# Homo sapiens Serine/threonine-protein kinase ICK (CILK1) [Q9UPZ9]

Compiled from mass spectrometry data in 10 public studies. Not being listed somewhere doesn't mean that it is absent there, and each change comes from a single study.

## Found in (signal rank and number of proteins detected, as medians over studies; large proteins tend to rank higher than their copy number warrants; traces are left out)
  1321N1 cells	no. 6200 of 11000 (1 study)
  D283 Med cells	no. 6400 of 9600 (1 study)
  HCT116 cells	no. 7300 of 11000 (1 study)
  Huh7 cells	no. 7400 of 11000 (1 study)

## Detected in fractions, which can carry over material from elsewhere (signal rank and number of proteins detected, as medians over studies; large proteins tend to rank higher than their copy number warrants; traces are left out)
  urine, extracellular vesicles	no. 490 of 1700 (1 study)

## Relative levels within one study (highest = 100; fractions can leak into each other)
  LCC2 cells 100, HCC70 cells 96, SK-BR-3 cells 93, BT-549 cells 87, down to HCC1187 cells 45
  HCC1419 cells 100, T47D cells 71, MCF7 cells 62, HCC1143 cells 55, down to SUM149PT cells 35

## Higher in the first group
  human HFFF-TERT fibroblasts | MG132 (from 2 h after infection) vs no MG132, in vaccinia virus infection at 12 h | 1.8× (n=3)

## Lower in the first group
  proliferative early-passage human IMR90 lung fibroblasts | DMAG-17 (3 days) vs untreated | quantified only in untreated (n=3)
  human LNCaP cells | compound T (48 h) vs DMSO | 1.8× (n=3)

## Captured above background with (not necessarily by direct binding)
  XO44 probe pull-downs from human HEK293T cells | XO44 probe pull-down vs no-probe control | quantified only in Probe only (n=2)

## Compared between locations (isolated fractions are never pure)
  Homo sapiens | cultured fibroblasts vs cultured keratinocytes | 6.2× higher (n=5)

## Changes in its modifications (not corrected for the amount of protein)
  Y87 phosphotyrosine (Q9UPZ9): orthotopic xenograft tumours of human HPAF-II pancreatic cancer cells in NSG mice | ETC-159 (56 h) vs vehicle | quantified only in vehicle (n=5)